# RHOA, Uncharacterized protein, Cavia porcellus

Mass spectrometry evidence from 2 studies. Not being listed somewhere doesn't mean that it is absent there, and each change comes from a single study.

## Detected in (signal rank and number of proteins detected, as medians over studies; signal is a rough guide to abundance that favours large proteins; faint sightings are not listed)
* choroid  rank 750 of 6700 (1 study)
* sclera  rank 1400 of 6100 (1 study)
* retina  rank 1500 of 6600 (1 study)

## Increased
* left ventricle free wall of guinea pig hearts | aortic constriction plus isoproterenol heart failure vs sham control | 1.5× (n=4)